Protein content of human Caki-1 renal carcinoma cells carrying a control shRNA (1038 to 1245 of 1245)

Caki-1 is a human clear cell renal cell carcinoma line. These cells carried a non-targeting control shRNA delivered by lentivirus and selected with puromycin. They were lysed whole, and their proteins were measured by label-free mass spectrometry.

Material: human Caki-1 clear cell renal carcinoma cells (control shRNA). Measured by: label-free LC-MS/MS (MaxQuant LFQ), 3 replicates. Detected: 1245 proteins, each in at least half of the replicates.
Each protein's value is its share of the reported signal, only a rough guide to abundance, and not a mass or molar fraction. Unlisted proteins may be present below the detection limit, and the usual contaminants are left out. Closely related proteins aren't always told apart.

1038. HSD17B4, Peroxisomal multifunctional enzyme type 2 [P51659]; 110 ppm
1039. TM9SF4, Transmembrane 9 superfamily member 4 [Q92544]; 110 ppm
1040. P4HA2, Prolyl 4-hydroxylase subunit alpha-2 [O15460]; 110 ppm
1041. ARL6IP5, PRA1 family protein 3 [O75915]; 110 ppm
1042. ATP1B3, Sodium/potassium-transporting ATPase subunit beta-3 [P54709]; 100 ppm
1043. ACIN1, Apoptotic chromatin condensation inducer in the nucleus [Q9UKV3]; 100 ppm
1044. EBNA1BP2, Probable rRNA-processing protein EBP2 [Q99848]; 100 ppm
1045. GFUS, GDP-L-fucose synthase [Q13630]; 100 ppm
1046. SRM, Spermidine synthase [P19623]; 100 ppm, seen in 2 of 3
1047. CNBP, CCHC-type zinc finger nucleic acid binding protein [P62633]; 100 ppm
1048. ATP6V1G1, V-type proton ATPase subunit G 1 [O75348]; 100 ppm
1049. ACOT7, Cytosolic acyl coenzyme A thioester hydrolase [O00154]; 100 ppm
1050. LAMC1, Laminin subunit gamma-1 [P11047]; 100 ppm
1051. NDUFS1, NADH-ubiquinone oxidoreductase 75 kDa subunit, mitochondrial [P28331]; 100 ppm, seen in 2 of 3
1052. PTMS, Parathymosin [P20962]; 100 ppm
1053. EMG1, Ribosomal RNA small subunit methyltransferase NEP1 [Q92979]; 100 ppm, seen in 2 of 3
1054. PLCB3, 1-phosphatidylinositol 4,5-bisphosphate phosphodiesterase beta-3 [Q01970]; 100 ppm
1055. SNRPN/SNRPB, Small nuclear ribonucleoprotein-associated protein N [P63162]; 100 ppm
1056. TBL2, Transducin beta-like protein 2 [Q9Y4P3]; 100 ppm
1057. LMNB2, Lamin-B2 [Q03252]; 100 ppm
1058. GEMIN5, Gem-associated protein 5 [Q8TEQ6]; 100 ppm
1059. IGFBP7, Insulin-like growth factor-binding protein 7 [Q16270]; 98 ppm
1060. STAU1, Double-stranded RNA-binding protein Staufen homolog 1 [O95793]; 98 ppm
1061. MTHFD2, Bifunctional methylenetetrahydrofolate dehydrogenase/cyclohydrolase, mitochondrial [P13995]; 98 ppm
1062. GOLT1B, Vesicle transport protein GOT1B [Q9Y3E0]; 98 ppm
1063. FKBP3, Peptidyl-prolyl cis-trans isomerase FKBP3 [Q00688]; 97 ppm
1064. TJP2, Tight junction protein 2 [Q9UDY2]; 97 ppm
1065. DLST, Dihydrolipoyllysine-residue succinyltransferase component of 2-oxoglutarate dehydrogenase complex, mitochondrial [P36957]; 97 ppm
1066. CPOX, Oxygen-dependent coproporphyrinogen-III oxidase, mitochondrial [P36551]; 97 ppm
1067. EIF4E/EIF4E1B, Eukaryotic translation initiation factor 4E [P06730]; 96 ppm
1068. RBM14, RNA-binding protein 14 [Q96PK6]; 96 ppm
1069. MRPL15, Large ribosomal subunit protein uL15m [Q9P015]; 96 ppm
1070. PAK2, Serine/threonine-protein kinase PAK 2 [Q13177]; 96 ppm
1071. MYO1C, Unconventional myosin-Ic [O00159]; 95 ppm
1072. DDX47, Probable ATP-dependent RNA helicase DDX47 [Q9H0S4]; 95 ppm
1073. HNRNPA0, Heterogeneous nuclear ribonucleoprotein A0 [Q13151]; 95 ppm
1074. CAST, Calpastatin [A0A1S5UZ18]; 95 ppm
1075. AKR7A2/AKR7L, Aflatoxin B1 aldehyde reductase member 2 [O43488]; 95 ppm
1076. UCHL5, Ubiquitin carboxyl-terminal hydrolase isozyme L5 [Q9Y5K5]; 95 ppm
1077. HNRNPH2, Heterogeneous nuclear ribonucleoprotein H2 [P55795]; 94 ppm, seen in 2 of 3
1078. PSMB9, Proteasome subunit beta type-9 [P28065]; 94 ppm
1079. NOP56, Nucleolar protein 56 [O00567]; 94 ppm
1080. EHD4, EH domain-containing protein 4 [Q9H223]; 94 ppm
1081. DENR, Density-regulated protein [O43583]; 94 ppm
1082. TOR1AIP1, Torsin-1A-interacting protein 1 [Q5JTV8]; 94 ppm
1083. ELOB, Elongin-B [Q15370]; 94 ppm
1084. NTPCR, Cancer-related nucleoside-triphosphatase [Q9BSD7]; 93 ppm
1085. ATP1B1, Sodium/potassium-transporting ATPase subunit beta-1 [P05026]; 93 ppm
1086. YARS1, Tyrosine--tRNA ligase, cytoplasmic [P54577]; 93 ppm
1087. PRDX2, Peroxiredoxin-2 [P32119]; 93 ppm
1088. AFG3L2, Mitochondrial inner membrane m-AAA protease component AFG3L2 [Q9Y4W6]; 93 ppm
1089. PTGES2, Prostaglandin E synthase 2 [Q9H7Z7]; 93 ppm
1090. EMC1, ER membrane protein complex subunit 1 [Q8N766]; 93 ppm
1091. PPIL1, Peptidyl-prolyl cis-trans isomerase-like 1 [Q9Y3C6]; 93 ppm
1092. FLII, Protein flightless-1 homolog [Q13045]; 92 ppm
1093. PLOD3, Multifunctional procollagen lysine hydroxylase and glycosyltransferase LH3 [O60568]; 92 ppm
1094. SEC23A, Protein transport protein Sec23A [Q15436]; 92 ppm
1095. CARHSP1, Calcium-regulated heat-stable protein 1 [Q9Y2V2]; 92 ppm
1096. TWF1, Twinfilin-1 [Q12792]; 92 ppm
1097. GALNT2, Polypeptide N-acetylgalactosaminyltransferase 2 [Q10471]; 92 ppm
1098. EPB41L2, Band 4.1-like protein 2 [O43491]; 91 ppm
1099. RNF213, E3 ubiquitin-protein ligase RNF213 [Q63HN8]; 91 ppm
1100. API5, Apoptosis inhibitor 5 [Q9BZZ5]; 91 ppm, seen in 2 of 3
1101. BAG6, Large proline-rich protein BAG6 [P46379]; 91 ppm
1102. TRIP6, Thyroid receptor-interacting protein 6 [Q15654]; 91 ppm
1103. SUCLG2, Succinate--CoA ligase [GDP-forming] subunit beta, mitochondrial [Q96I99]; 91 ppm
1104. CLUH, Clustered mitochondria protein homolog [O75153]; 90 ppm, seen in 2 of 3
1105. IDH3A, Isocitrate dehydrogenase [NAD] subunit alpha, mitochondrial [P50213]; 90 ppm
1106. TBCD, Tubulin-specific chaperone D [Q9BTW9]; 90 ppm
1107. PLOD2, Procollagen-lysine,2-oxoglutarate 5-dioxygenase 2 [O00469]; 90 ppm
1108. PALLD, Palladin [Q8WX93]; 90 ppm
1109. AIP, AH receptor-interacting protein [O00170]; 89 ppm
1110. PAFAH1B3, Platelet-activating factor acetylhydrolase IB subunit alpha1 [Q15102]; 89 ppm
1111. CTNND1, Catenin delta-1 [O60716]; 89 ppm
1112. ATP5MG, ATP synthase F(0) complex subunit g, mitochondrial [O75964]; 89 ppm
1113. CXCL1, Growth-regulated alpha protein [P09341]; 88 ppm
1114. HEBP1, Heme-binding protein 1 [Q9NRV9]; 87 ppm
1115. NIT2, Omega-amidase NIT2 [Q9NQR4]; 87 ppm
1116. PNPT1, Polyribonucleotide nucleotidyltransferase 1, mitochondrial [Q8TCS8]; 87 ppm
1117. PGAM5, Serine/threonine-protein phosphatase PGAM5, mitochondrial [Q96HS1]; 87 ppm
1118. ADRM1, Proteasomal ubiquitin receptor ADRM1 [Q16186]; 86 ppm
1119. COPS4, COP9 signalosome complex subunit 4 [Q9BT78]; 85 ppm
1120. EIF1AX/EIF1AY, Eukaryotic translation initiation factor 1A, X-chromosomal [P47813]; 85 ppm
1121. NAA10, N-alpha-acetyltransferase 10 [P41227]; 85 ppm
1122. PLOD1, Procollagen-lysine,2-oxoglutarate 5-dioxygenase 1 [Q02809]; 84 ppm
1123. RBM4, RNA-binding protein 4 [Q9BWF3]; 84 ppm
1124. RECQL, ATP-dependent DNA helicase Q1 [P46063]; 84 ppm
1125. PABPN1, Polyadenylate-binding protein 2 [Q86U42]; 83 ppm
1126. CASP8, Caspase-8 [Q6NVI2]; 83 ppm
1127. MSH2, DNA mismatch repair protein Msh2 [P43246]; 83 ppm
1128. ADK, Adenosine kinase [P55263]; 82 ppm
1129. EGFR, Epidermal growth factor receptor [P00533]; 81 ppm
1130. RBX1, E3 ubiquitin-protein ligase RBX1 [P62877]; 81 ppm
1131. CHTOP, Chromatin target of PRMT1 protein [Q9Y3Y2]; 80 ppm
1132. NENF, Neudesin [Q9UMX5]; 80 ppm
1133. ADSL, Adenylosuccinate lyase [A0A096LNY6]; 80 ppm, seen in 2 of 3
1134. RAB18, Ras-related protein Rab-18 [Q9NP72]; 79 ppm
1135. RRAS2/RRAS, Ras-related protein R-Ras2 [P62070]; 79 ppm
1136. CSTF2/CSTF2T, Cleavage stimulation factor subunit 2 [P33240]; 79 ppm
1137. SNX12, Sorting nexin-12 [Q9UMY4]; 78 ppm
1138. EIF2S2, Eukaryotic translation initiation factor 2 subunit 2 [P20042]; 78 ppm
1139. PMPCA, Mitochondrial-processing peptidase subunit alpha [Q10713]; 77 ppm
1140. ATXN10, Ataxin-10 [Q9UBB4]; 77 ppm, seen in 2 of 3
1141. NDUFS3, NADH dehydrogenase [ubiquinone] iron-sulfur protein 3, mitochondrial [O75489]; 76 ppm
1142. NDUFA8, NADH dehydrogenase [ubiquinone] 1 alpha subcomplex subunit 8 [P51970]; 76 ppm, seen in 2 of 3
1143. PITPNB, Phosphatidylinositol transfer protein beta isoform [P48739]; 76 ppm
1144. CMBL, Carboxymethylenebutenolidase homolog [Q96DG6]; 76 ppm
1145. OCIAD2, OCIA domain-containing protein 2 [Q56VL3]; 75 ppm
1146. NUCB1, Nucleobindin-1 [Q02818]; 75 ppm
1147. TCOF1, Treacle protein [Q13428]; 75 ppm
1148. GCLM, Glutamate--cysteine ligase regulatory subunit [P48507]; 74 ppm
1149. ATL3, Atlastin-3 [Q6DD88]; 74 ppm
1150. PITRM1, Presequence protease, mitochondrial [Q5JRX3]; 74 ppm
1151. CSDE1, Cold shock domain-containing protein E1 [O75534]; 73 ppm
1152. NHERF1, Na(+)/H(+) exchange regulatory cofactor NHE-RF1 [O14745]; 73 ppm
1153. ACTL6A, Actin-like protein 6A [O96019]; 72 ppm, seen in 2 of 3
1154. ADAR, Double-stranded RNA-specific adenosine deaminase [P55265]; 72 ppm
1155. MTA2, Metastasis-associated protein MTA2 [O94776]; 72 ppm, seen in 2 of 3
1156. CUL4A/CUL4B, Cullin-4A [Q13619]; 72 ppm
1157. MAD2L1, Mitotic spindle assembly checkpoint protein MAD2A [Q13257]; 72 ppm
1158. BAG3, BAG family molecular chaperone regulator 3 [O95817]; 71 ppm
1159. FKBP9, Peptidyl-prolyl cis-trans isomerase FKBP9 [O95302]; 71 ppm, seen in 2 of 3
1160. PPP1CA/PPP1CC, Serine/threonine-protein phosphatase PP1-alpha catalytic subunit [P62136]; 71 ppm
1161. PIP4K2A, Phosphatidylinositol 5-phosphate 4-kinase type-2 alpha [P48426]; 71 ppm
1162. TIMM23, Mitochondrial import inner membrane translocase subunit Tim23 [O14925]; 71 ppm
1163. RHEB, GTP-binding protein Rheb [Q15382]; 70 ppm
1164. CTNNA1, Catenin alpha-1 [P35221]; 70 ppm
1165. LRRFIP1, Leucine-rich repeat flightless-interacting protein 1 [Q32MZ4]; 70 ppm
1166. LAMTOR1, Ragulator complex protein LAMTOR1 [Q6IAA8]; 70 ppm
1167. NSDHL, Sterol-4-alpha-carboxylate 3-dehydrogenase, decarboxylating [Q15738]; 69 ppm
1168. PDLIM5, PDZ and LIM domain protein 5 [Q96HC4]; 69 ppm
1169. MCM2, DNA replication licensing factor MCM2 [P49736]; 69 ppm
1170. RRBP1, Ribosome-binding protein 1 [Q9P2E9]; 69 ppm
1171. CPSF7, Cleavage and polyadenylation specificity factor subunit 7 [Q8N684]; 68 ppm
1172. GPX1, Glutathione peroxidase 1 [P07203]; 68 ppm
1173. BAX, Apoptosis regulator BAX [Q07812]; 67 ppm
1174. DPP3, Dipeptidyl peptidase 3 [Q9NY33]; 67 ppm
1175. P3H1, Prolyl 3-hydroxylase 1 [Q32P28]; 66 ppm
1176. STK24, Serine/threonine-protein kinase 24 [Q9Y6E0]; 66 ppm
1177. BROX, BRO1 domain-containing protein BROX [Q5VW32]; 66 ppm
1178. PFDN4, Prefoldin subunit 4 [Q9NQP4]; 65 ppm
1179. SF3A1, Splicing factor 3A subunit 1 [Q15459]; 65 ppm
1180. ACAT2, Acetyl-CoA acetyltransferase, cytosolic [Q9BWD1]; 65 ppm
1181. SRSF5, Serine/arginine-rich splicing factor 5 [Q13243]; 65 ppm, seen in 2 of 3
1182. PLIN2, Perilipin-2 [Q99541]; 65 ppm
1183. PMPCB, Mitochondrial-processing peptidase subunit beta [O75439]; 65 ppm
1184. TXLNA, Alpha-taxilin [P40222]; 64 ppm
1185. PYCR2, Pyrroline-5-carboxylate reductase 2 [Q96C36]; 64 ppm
1186. UBR4, E3 ubiquitin-protein ligase UBR4 [Q5T4S7]; 64 ppm
1187. MEMO1, Protein MEMO1 [Q9Y316]; 64 ppm
1188. ATG7, Ubiquitin-like modifier-activating enzyme ATG7 [O95352]; 63 ppm
1189. LSM3, U6 snRNA-associated Sm-like protein LSm3 [P62310]; 63 ppm
1190. GTF2F1, General transcription factor IIF subunit 1 [P35269]; 62 ppm
1191. DDX56, Probable ATP-dependent RNA helicase DDX56 [Q9NY93]; 62 ppm
1192. USP10, Ubiquitin carboxyl-terminal hydrolase 10 [Q14694]; 62 ppm
1193. EEF1E1, Eukaryotic translation elongation factor 1 epsilon-1 [O43324]; 61 ppm, seen in 2 of 3
1194. NOP16, Nucleolar protein 16 [Q9Y3C1]; 61 ppm, seen in 2 of 3
1195. FERMT2, Fermitin family homolog 2 [Q96AC1]; 60 ppm
1196. JMJD6, Bifunctional arginine demethylase and lysyl-hydroxylase JMJD6 [Q6NYC1]; 60 ppm
1197. SPATS2L, SPATS2-like protein [Q9NUQ6]; 60 ppm
1198. CSTF1, Cleavage stimulation factor subunit 1 [Q05048]; 59 ppm
1199. DAZAP1, DAZ-associated protein 1 [Q96EP5]; 58 ppm, seen in 2 of 3
1200. TBC1D2, TBC1 domain family member 2A [Q9BYX2]; 58 ppm
1201. IDH2, Isocitrate dehydrogenase [NADP], mitochondrial [P48735]; 58 ppm, seen in 2 of 3
1202. RAB3GAP1, Rab3 GTPase-activating protein catalytic subunit [Q15042]; 56 ppm
1203. SMU1, WD40 repeat-containing protein SMU1 [Q2TAY7]; 56 ppm
1204. EDF1, Endothelial differentiation-related factor 1 [O60869]; 56 ppm, seen in 2 of 3
1205. ACBD3, Golgi resident protein GCP60 [Q9H3P7]; 55 ppm
1206. RANBP2, E3 SUMO-protein ligase RanBP2 [P49792]; 55 ppm
1207. PNN, Pinin [Q9H307]; 53 ppm, seen in 2 of 3
1208. EMC2, ER membrane protein complex subunit 2 [Q15006]; 53 ppm
1209. SUPT16H, FACT complex subunit SPT16 [Q9Y5B9]; 53 ppm
1210. UMPS, Uridine 5'-monophosphate synthase [P11172]; 53 ppm, seen in 2 of 3
1211. DNAJC9, DnaJ homolog subfamily C member 9 [Q8WXX5]; 52 ppm, seen in 2 of 3
1212. DNAJB11, DnaJ homolog subfamily B member 11 [Q9UBS4]; 51 ppm
1213. NTMT1, N-terminal Xaa-Pro-Lys N-methyltransferase 1 [Q9BV86]; 50 ppm
1214. SMC4, Structural maintenance of chromosomes protein 4 [Q9NTJ3]; 50 ppm
1215. ERAP1, Endoplasmic reticulum aminopeptidase 1 [A0A075BTL2]; 50 ppm, seen in 2 of 3
1216. NOC2L, Nucleolar complex protein 2 homolog [Q9Y3T9]; 50 ppm
1217. NUP133, Nuclear pore complex protein Nup133 [Q8WUM0]; 50 ppm
1218. RIC8A, Chaperone Ric-8A [Q9NPQ8]; 49 ppm
1219. GOLPH3/GOLPH3L, Golgi phosphoprotein 3 [Q9H4A6]; 49 ppm
1220. DDX42, ATP-dependent RNA helicase DDX42 [Q86XP3]; 49 ppm
1221. FOXK1, Forkhead box protein K1 [P85037]; 48 ppm
1222. PDXDC1/PDXDC2P, Pyridoxal-dependent decarboxylase domain-containing protein 1 [Q6P996]; 48 ppm, seen in 2 of 3
1223. TCERG1, Transcription elongation regulator 1 [O14776]; 48 ppm
1224. TRIP10, Cdc42-interacting protein 4 [Q15642]; 47 ppm
1225. MARCKSL1, MARCKS-related protein [P49006]; 46 ppm
1226. PRKCA, Protein kinase C alpha type [P17252]; 45 ppm
1227. GPRC5C, G-protein coupled receptor family C group 5 member C [Q9NQ84]; 44 ppm, seen in 2 of 3
1228. MYH10, Myosin-10 [P35580]; 44 ppm
1229. TIMM44, Mitochondrial import inner membrane translocase subunit TIM44 [O43615]; 43 ppm
1230. SCAMP3, Secretory carrier-associated membrane protein 3 [O14828]; 43 ppm
1231. NOC3L, Nucleolar complex protein 3 homolog [Q8WTT2]; 42 ppm
1232. NUMA1, Nuclear mitotic apparatus protein 1 [Q14980]; 42 ppm
1233. NUP205, Nuclear pore complex protein Nup205 [Q92621]; 39 ppm
1234. CLPP, ATP-dependent Clp protease proteolytic subunit, mitochondrial [Q16740]; 39 ppm
1235. SRPRA, Signal recognition particle receptor subunit alpha [P08240]; 39 ppm
1236. QARS1, Glutamine--tRNA ligase [P47897]; 38 ppm, seen in 2 of 3
1237. ILK, Scaffold protein ILK [Q13418]; 38 ppm, seen in 2 of 3
1238. CCDC86, Coiled-coil domain-containing protein 86 [Q9H6F5]; 36 ppm
1239. EPHB2/EPHB1, Ephrin type-B receptor 2 [P29323]; 34 ppm
1240. MOV10, Helicase MOV-10 [Q9HCE1]; 33 ppm
1241. CEP170, Centrosomal protein of 170 kDa [Q5SW79]; 32 ppm
1242. UBA6, Ubiquitin-like modifier-activating enzyme 6 [A0AVT1]; 31 ppm
1243. DDX6, Probable ATP-dependent RNA helicase DDX6 [P26196]; 29 ppm, seen in 2 of 3
1244. SLC25A24, Mitochondrial adenyl nucleotide antiporter SLC25A24 [Q6NUK1]; 25 ppm, seen in 2 of 3
1245. CA3, Carbonic anhydrase 3 [P07451]; 23 ppm